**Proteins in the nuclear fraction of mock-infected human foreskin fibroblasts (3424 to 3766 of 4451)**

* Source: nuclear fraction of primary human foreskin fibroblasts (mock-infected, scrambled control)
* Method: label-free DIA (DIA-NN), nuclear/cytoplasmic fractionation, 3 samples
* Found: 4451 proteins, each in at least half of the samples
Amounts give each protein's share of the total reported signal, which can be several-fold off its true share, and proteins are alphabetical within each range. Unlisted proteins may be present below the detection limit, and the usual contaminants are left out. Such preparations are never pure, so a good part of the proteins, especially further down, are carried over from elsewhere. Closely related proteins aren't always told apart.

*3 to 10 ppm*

| gene | protein |
| --- | --- |
| ABCB10 | ATP-binding cassette sub-family B member 10, mitochondrial |
| ABCC3 | ATP-binding cassette sub-family C member 3 |
| ABHD12 | Lysophosphatidylserine lipase ABHD12 |
| ABHD13 | Protein ABHD13 |
| ACAA2 | 3-ketoacyl-CoA thiolase, mitochondrial |
| ACO1 | Cytoplasmic aconitate hydratase |
| ACOT7 | Cytosolic acyl coenzyme A thioester hydrolase |
| AFG2A | ATPase family gene 2 protein homolog A |
| AHCYL1/AHCYL2 | S-adenosylhomocysteine hydrolase-like protein 1 |
| AIDA | Axin interactor, dorsalization-associated protein |
| AKAP17A | A-kinase anchor protein 17A |
| AKT1S1 | Proline-rich AKT1 substrate 1 |
| AKT2 | RAC-beta serine/threonine-protein kinase |
| ALDH2 | Aldehyde dehydrogenase, mitochondrial |
| ALDH3A2 | Aldehyde dehydrogenase family 3 member A2 |
| ALG13 | UDP-N-acetylglucosamine transferase subunit ALG13 |
| ALG9 | Alpha-1,2-mannosyltransferase ALG9 |
| AMDHD2 | N-acetylglucosamine-6-phosphate deacetylase |
| AMIGO2 | Amphoterin-induced protein 2 |
| ANKRD13A | Ankyrin repeat domain-containing protein 13A |
| ANTXR1 | Anthrax toxin receptor 1 |
| ANXA4 | Annexin A4 |
| AP1S2 | AP-1 complex subunit sigma-2 |
| APEH | Acylamino-acid-releasing enzyme |
| APH1A | Gamma-secretase subunit APH-1A |
| APLP2 | Amyloid beta precursor like protein 2 |
| ARB2A | Cotranscriptional regulator ARB2A |
| ARG1 | Arginase-1 |
| ARHGAP5 | Rho GTPase-activating protein 5 |
| ARHGEF17 | Rho guanine nucleotide exchange factor 17 |
| ARL14EP | ARL14 effector protein |
| ASAH1 | Acid ceramidase |
| ASNS | Asparagine synthetase [glutamine-hydrolyzing] |
| ASXL2 | Putative Polycomb group protein ASXL2 |
| ATP12A | Potassium-transporting ATPase alpha chain 2 |
| ATP13A3 | Polyamine-transporting ATPase 13A3 |
| BABAM2 | BRISC and BRCA1-A complex member 2 |
| BCL7A/BCL7B | B-cell CLL/lymphoma 7 protein family member A |
| BICD2 | Protein bicaudal D homolog 2 |
| BPNT2 | Golgi-resident adenosine 3',5'-bisphosphate 3'-phosphatase |
| BRD9 | Bromodomain-containing protein 9 |
| CACUL1 | CDK2-associated and cullin domain-containing protein 1 |
| CALHM2 | Calcium homeostasis modulator protein 2 |
| CARM1 | Histone-arginine methyltransferase CARM1 |
| CASP8AP2 | CASP8-associated protein 2 |
| CAST | Calpastatin |
| CAT | Catalase |
| CBFB | Core-binding factor subunit beta |
| CCDC80 | Coiled-coil domain-containing protein 80 |
| CCDC9B | Coiled-coil domain-containing protein 9B |
| CDCA2 | Cell division cycle-associated protein 2 |
| CDK7 | Cyclin-dependent kinase 7 |
| CDV3 | Protein CDV3 homolog |
| CEBPD | CCAAT/enhancer-binding protein delta |
| CEP128 | Centrosomal protein of 128 kDa |
| CEP170 | Centrosomal protein of 170 kDa |
| CHD8 | Chromodomain-helicase-DNA-binding protein 8 |
| CHMP6 | Charged multivesicular body protein 6 |
| CKAP2L | Cytoskeleton-associated protein 2-like |
| CLIC2 | Chloride intracellular channel protein 2 |
| CLPTM1 | Putative lipid scramblase CLPTM1 |
| CMTR1 | Cap-specific mRNA (nucleoside-2'-O-)-methyltransferase 1 |
| CNOT3 | CCR4-NOT transcription complex subunit 3 |
| COP1 | E3 ubiquitin-protein ligase COP1 |
| COX15 | Heme A synthase COX15 |
| CRKL | Crk-like protein |
| CRMP1/DPYSL3/DPYSL2 | Dihydropyrimidinase-related protein 1 |
| CSK | Tyrosine-protein kinase CSK |
| CTHRC1 | Collagen triple helix repeat-containing protein 1 |
| CTIF | CBP80/20-dependent translation initiation factor |
| CUEDC1 | CUE domain-containing protein 1 |
| CUL2 | Cullin-2 |
| CUL7 | Cullin-7 |
| CWF19L1 | CWF19-like protein 1 |
| CYBC1 | Cytochrome b-245 chaperone 1 |
| CYP51A1 | Lanosterol 14-alpha demethylase |
| DAAM1 | Disheveled-associated activator of morphogenesis 1 |
| DAB2IP | Disabled homolog 2-interacting protein |
| DARS2 | Aspartate--tRNA ligase, mitochondrial |
| DBT | Lipoamide acyltransferase component of branched-chain alpha-keto acid dehydrogenase complex, mitochondrial |
| DDA1 | DET1- and DDB1-associated protein 1 |
| DDB2 | DNA damage-binding protein 2 |
| DEGS1 | Sphingolipid delta(4)-desaturase DES1 |
| DENR | Density-regulated protein |
| DHX40 | Probable ATP-dependent RNA helicase DHX40 |
| DIP2A/DIP2C | Disco-interacting protein 2 homolog A |
| DIPK2A | Divergent protein kinase domain 2A |
| DNAJB2 | DnaJ homolog subfamily B member 2 |
| DNM1 | Dynamin-1 |
| DRG1 | Developmentally-regulated GTP-binding protein 1 |
| DSE | Dermatan-sulfate epimerase |
| DTYMK | Thymidylate kinase |
| ECHDC1 | Ethylmalonyl-CoA decarboxylase |
| EDF1 | Endothelial differentiation-related factor 1 |
| EEA1 | Early endosome antigen 1 |
| EFNB1 | Ephrin-B1 |
| EFR3B | Protein EFR3 homolog B |
| ENDOD1 | Endonuclease domain-containing 1 protein |
| ENPP1 | Ectonucleotide pyrophosphatase/phosphodiesterase family member 1 |
| ETFA | Electron transfer flavoprotein subunit alpha, mitochondrial |
| FADS2 | Acyl-CoA 6-desaturase |
| FAF1 | FAS-associated factor 1 |
| FAM162A | Protein FAM162A |
| FARS2 | Phenylalanine--tRNA ligase, mitochondrial |
| FBN2 | Fibrillin-2 |
| FDFT1 | Squalene synthase |
| FEN1 | Flap endonuclease 1 |
| FKBP2 | Peptidyl-prolyl cis-trans isomerase FKBP2 |
| FNBP4 | Formin-binding protein 4 |
| FRS2 | Fibroblast growth factor receptor substrate 2 |
| GDAP1 | Ganglioside-induced differentiation-associated protein 1 |
| GHDC | GH3 domain-containing protein |
| GMCL1 | Germ cell-less protein-like 1 |
| GMPPA | Mannose-1-phosphate guanylyltransferase regulatory subunit alpha |
| GMPS | GMP synthase [glutamine-hydrolyzing] |
| GNPDA1 | Glucosamine-6-phosphate deaminase 1 |
| GOPC | Golgi-associated PDZ and coiled-coil motif-containing protein |
| GORAB | RAB6-interacting golgin |
| GPATCH4 | G patch domain-containing protein 4 |
| GPKOW | G-patch domain and KOW motifs-containing protein |
| GPRC5B | G-protein coupled receptor family C group 5 member B |
| GRAMD2B | GRAM domain-containing protein 2B |
| GSDMA | Gasdermin-A |
| GYS1 | Glycogen [starch] synthase, muscle |
| HARS2 | Histidine--tRNA ligase, mitochondrial |
| HIBADH | 3-hydroxyisobutyrate dehydrogenase, mitochondrial |
| HIP1R | Huntingtin-interacting protein 1-related protein |
| HOXA13 | Homeobox protein Hox-A13 |
| HPRT1 | Hypoxanthine-guanine phosphoribosyltransferase |
| IFIT5 | Interferon-induced protein with tetratricopeptide repeats 5 |
| IGBP1 | Immunoglobulin-binding protein 1 |
| ING3 | Inhibitor of growth protein 3 |
| INO80B | INO80 complex subunit B |
| IVD | Isovaleryl-CoA dehydrogenase, mitochondrial |
| KAT2B | Histone acetyltransferase KAT2B |
| KEAP1 | Kelch-like ECH-associated protein 1 |
| KIAA1549L | UPF0606 protein KIAA1549L |
| KIF13A | Kinesin-like protein KIF13A |
| KIF2A | Kinesin-like protein KIF2A |
| KIFBP | KIF-binding protein |
| KIN | DNA/RNA-binding protein KIN17 |
| KMT2C | Histone-lysine N-methyltransferase 2C |
| LACTB | Serine beta-lactamase-like protein LACTB, mitochondrial |
| LAMA4 | Laminin subunit alpha-4 |
| LARP4 | La-related protein 4 |
| LETMD1 | LETM1 domain-containing protein 1 |
| LMF1 | Lipase maturation factor 1 |
| LONP2 | Lon protease homolog 2, peroxisomal |
| LPAR1 | Lysophosphatidic acid receptor 1 |
| LRCH2 | Leucine-rich repeat and calponin homology domain-containing protein 2 |
| LRCH3 | DISP complex protein LRCH3 |
| LRP10 | Low-density lipoprotein receptor-related protein 10 |
| LRRC15 | Leucine-rich repeat-containing protein 15 |
| LRRC8C | Volume-regulated anion channel subunit LRRC8C |
| LRRC8D | Volume-regulated anion channel subunit LRRC8D |
| LSS | Lanosterol synthase |
| MAGI2 | Membrane-associated guanylate kinase, WW and PDZ domain-containing protein 2 |
| MARCHF5 | E3 ubiquitin-protein ligase MARCHF5 |
| ME1 | NADP-dependent malic enzyme |
| MED22 | Mediator of RNA polymerase II transcription subunit 22 |
| MEIS1 | Homeobox protein Meis1 |
| METTL16 | RNA N(6)-adenosine-methyltransferase METTL16 |
| MIDEAS | Mitotic deacetylase-associated SANT domain protein |
| MRAS | Ras-related protein M-Ras |
| MRPL13 | Large ribosomal subunit protein uL13m |
| MRPL2 | Large ribosomal subunit protein uL2m |
| MRPL3 | Large ribosomal subunit protein uL3m |
| MRPL37 | Large ribosomal subunit protein mL37 |
| MRPL47 | Large ribosomal subunit protein uL29m |
| MRPS15 | Small ribosomal subunit protein uS15m |
| MRPS22 | Small ribosomal subunit protein mS22 |
| MRPS27 | Small ribosomal subunit protein mS27 |
| MRRF | Ribosome-recycling factor, mitochondrial |
| MT-ND2 | NADH-ubiquinone oxidoreductase chain 2 |
| MTHFD2 | Bifunctional methylenetetrahydrofolate dehydrogenase/cyclohydrolase, mitochondrial |
| NABP2 | SOSS complex subunit B1 |
| NECTIN3 | Nectin-3 |
| NEK9 | Serine/threonine-protein kinase Nek9 |
| NFS1 | Cysteine desulfurase |
| NIBAN1 | Protein Niban 1 |
| NOA1 | Nitric oxide-associated protein 1 |
| NOB1 | RNA-binding protein NOB1 |
| NRDE2 | Nuclear exosome regulator NRDE2 |
| NSD1 | Histone-lysine N-methyltransferase, H3 lysine-36 specific |
| NUMBL | Numb-like protein |
| NUSAP1 | Nucleolar and spindle-associated protein 1 |
| NXT1 | NTF2-related export protein 1 |
| OCIAD2 | OCIA domain-containing protein 2 |
| OFD1 | Centriole and centriolar satellite protein OFD1 |
| OPTN | Optineurin |
| ORC4 | Origin recognition complex subunit 4 |
| OSBP | Oxysterol-binding protein 1 |
| OSTM1 | Osteopetrosis-associated transmembrane protein 1 |
| OTUD4 | OTU domain-containing protein 4 |
| OXA1L | Mitochondrial inner membrane protein OXA1L |
| OXCT1 | Succinyl-CoA:3-ketoacid coenzyme A transferase 1, mitochondrial |
| OXSR1 | Serine/threonine-protein kinase OSR1 |
| P2RX4 | P2X purinoceptor 4 |
| PBX1 | Pre-B-cell leukemia transcription factor 1 |
| PCK2 | Phosphoenolpyruvate carboxykinase [GTP], mitochondrial |
| PCYT1A | Choline-phosphate cytidylyltransferase A |
| PDE12 | 2',5'-phosphodiesterase 12 |
| PDS5A | Sister chromatid cohesion protein PDS5 homolog A |
| PDXDC1 | Pyridoxal-dependent decarboxylase domain-containing protein 1 |
| PDXK | Pyridoxal kinase |
| PEF1 | Peflin |
| PEX5 | Peroxisomal targeting signal 1 receptor |
| PFDN2 | Prefoldin subunit 2 |
| PFKL | ATP-dependent 6-phosphofructokinase, liver type |
| PFKM | ATP-dependent 6-phosphofructokinase, muscle type |
| PGAP4 | GPI-N-acetylgalactosamine transferase PGAP4 |
| PGLS | 6-phosphogluconolactonase |
| PGM3 | Phosphoacetylglucosamine mutase |
| PHF6 | PHD finger protein 6 |
| PIGO | GPI ethanolamine phosphate transferase 3, catalytic subunit |
| PIK3R4 | Phosphoinositide 3-kinase regulatory subunit 4 |
| PLCB3 | 1-phosphatidylinositol 4,5-bisphosphate phosphodiesterase beta-3 |
| PLEKHO2 | Pleckstrin homology domain-containing family O member 2 |
| PLOD2 | Procollagen-lysine,2-oxoglutarate 5-dioxygenase 2 |
| PLPP2 | Phospholipid phosphatase 2 |
| PLXND1 | Plexin-D1 |
| PMPCB | Mitochondrial-processing peptidase subunit beta |
| POLB | DNA polymerase beta |
| POLD2 | DNA polymerase delta subunit 2 |
| POLE | DNA polymerase epsilon catalytic subunit A |
| POLR2J/POLR2J2/POLR2J3 | DNA-directed RNA polymerase II subunit RPB11-a |
| POLR3F | DNA-directed RNA polymerase III subunit RPC6 |
| POSTN | Periostin |
| PPA1 | Inorganic pyrophosphatase |
| PPP1R18 | Phostensin |
| PPP2R2A | Serine/threonine-protein phosphatase 2A 55 kDa regulatory subunit B alpha isoform |
| PPP2R5D | Serine/threonine-protein phosphatase 2A 56 kDa regulatory subunit delta isoform |
| PRDM10 | PR domain zinc finger protein 10 |
| PRKCI | Protein kinase C iota type |
| PRPS2/PRPS1 | Ribose-phosphate pyrophosphokinase 2 |
| PRRC1 | Protein PRRC1 |
| PRXL2A | Peroxiredoxin-like 2A |
| PSMD5 | 26S proteasome non-ATPase regulatory subunit 5 |
| PSME2 | Proteasome activator complex subunit 2 |
| PTPRM | Receptor-type tyrosine-protein phosphatase mu |
| PXN | Paxillin |
| RAB3GAP2 | Rab3 GTPase-activating protein non-catalytic subunit |
| RAB6D/RAB6C | Ras-related protein Rab-6D |
| RAB8A | Ras-related protein Rab-8A |
| RAB8B | Ras-related protein Rab-8B |
| RABGAP1 | Rab GTPase-activating protein 1 |
| RAD18 | E3 ubiquitin-protein ligase RAD18 |
| RAP1A | Ras-related protein Rap-1A |
| RAPH1 | Ras-associated and pleckstrin homology domains-containing protein 1 |
| RCN2 | Reticulocalbin-2 |
| REST | RE1-silencing transcription factor |
| REV3L | DNA polymerase zeta catalytic subunit |
| REXO2 | Oligoribonuclease, mitochondrial |
| RFLNB | Refilin-B |
| RIOK2 | Serine/threonine-protein kinase RIO2 |
| RNFT1 | E3 ubiquitin-protein ligase RNFT1 |
| RO60 | RNA-binding protein RO60 |
| RRAGA | Ras-related GTP-binding protein A |
| RTN3 | Reticulon-3 |
| RUNX1 | Runt-related transcription factor 1 |
| S100A16 | Protein S100-A16 |
| SALL1 | Sal-like protein 1 |
| SCAI | Protein SCAI |
| SCRN1 | Secernin-1 |
| SEC11C | Signal peptidase complex catalytic subunit SEC11C |
| SEC22A | Vesicle-trafficking protein SEC22a |
| SEC24B | Protein transport protein Sec24B |
| SEC24C | Protein transport protein Sec24C |
| SELENBP1 | Methanethiol oxidase |
| SELENOT | Thioredoxin reductase-like selenoprotein T |
| SERPINB2 | Plasminogen activator inhibitor 2 |
| SERPINB8 | Serpin B8 |
| SH3BGRL | Adapter SH3BGRL |
| SLC16A7 | Monocarboxylate transporter 2 |
| SLC25A16 | Solute carrier family 25 member 16 |
| SLC38A7 | Sodium-coupled neutral amino acid transporter 7 |
| SLC44A1 | Choline transporter-like protein 1 |
| SLC67A1 | Solute carrier family 67 member A1 |
| SLC6A6 | Sodium- and chloride-dependent taurine transporter |
| SLMAP | Sarcolemmal membrane-associated protein |
| SNRNP48 | U11/U12 small nuclear ribonucleoprotein 48 kDa protein |
| SNX1 | Sorting nexin-1 |
| SPAG9 | C-Jun-amino-terminal kinase-interacting protein 4 |
| SPART | Spartin |
| SPIN4 | Spindlin-4 |
| SPTLC1 | Serine palmitoyltransferase 1 |
| SRI | Sorcin |
| SRP68 | Signal recognition particle subunit SRP68 |
| SRSF11 | Serine/arginine-rich splicing factor 11 |
| SSX2IP | Afadin- and alpha-actinin-binding protein |
| STBD1 | Starch-binding domain-containing protein 1 |
| STK3 | Serine/threonine-protein kinase 3 |
| SURF1 | Surfeit locus protein 1 |
| SYDE1 | Rho GTPase-activating protein SYDE1 |
| SYNJ1 | Synaptojanin-1 |
| TADA1 | Transcriptional adapter 1 |
| TAX1BP3 | Tax1-binding protein 3 |
| TBC1D10A | TBC1 domain family member 10A |
| TBC1D10B | TBC1 domain family member 10B |
| TBC1D15 | TBC1 domain family member 15 |
| TBX3 | T-box transcription factor TBX3 |
| TFPT | TCF3 fusion partner |
| TMEM106B | Transmembrane protein 106B |
| TMEM128 | Transmembrane protein 128 |
| TMEM168 | Transmembrane protein 168 |
| TMEM184C | Transmembrane protein 184C |
| TMEM208 | Transmembrane protein 208 |
| TMEM41B | Transmembrane protein 41B |
| TOMM40L | Mitochondrial import receptor subunit TOM40B |
| TOP3A | DNA topoisomerase 3-alpha |
| TPT1 | Translationally-controlled tumor protein |
| TRIM4 | E3 ubiquitin-protein ligase TRIM4 |
| TRIM47 | E3 ubiquitin-protein ligase TRIM47 |
| TRIO | Triple functional domain protein |
| TRMT10C | tRNA methyltransferase 10 homolog C |
| TRMT61B | tRNA (adenine(58)-N(1))-methyltransferase, mitochondrial |
| TSFM | Elongation factor Ts, mitochondrial |
| TSN | Translin |
| TUBB3 | Tubulin beta-3 chain |
| TUBGCP2 | Gamma-tubulin complex component 2 |
| UBE2K | Ubiquitin-conjugating enzyme E2 K |
| UBN2 | Ubinuclein-2 |
| UBQLN2 | Ubiquilin-2 |
| USF2 | Upstream stimulatory factor 2 |
| USP10 | Ubiquitin carboxyl-terminal hydrolase 10 |
| VKORC1L1 | Vitamin K epoxide reductase complex subunit 1-like protein 1 |
| WDR13 | WD repeat-containing protein 13 |
| WNT5A | Protein Wnt-5a |
| WRAP53 | Telomerase Cajal body protein 1 |
| XPNPEP1 | Xaa-Pro aminopeptidase 1 |
| XYLT2 | Xylosyltransferase 2 |
| YTHDC2 | 3'-5' RNA helicase YTHDC2 |
| YTHDF2 | YTH domain-containing family protein 2 |
| ZBTB21 | Zinc finger and BTB domain-containing protein 21 |
| ZBTB43 | Zinc finger and BTB domain-containing protein 43 |
| ZBTB7A | Zinc finger and BTB domain-containing protein 7A |
| ZFTRAF1 | Zinc finger TRAF-type-containing protein 1 |
| ZHX3 | Zinc fingers and homeoboxes protein 3 |
| ZMAT2 | Zinc finger matrin-type protein 2 |
| ZNF281 | Zinc finger protein 281 |
| ZNF316 | Zinc finger protein 316 |
| ZNF761 | Zinc finger protein 761 |
| ZNF865 | Zinc finger protein 865 |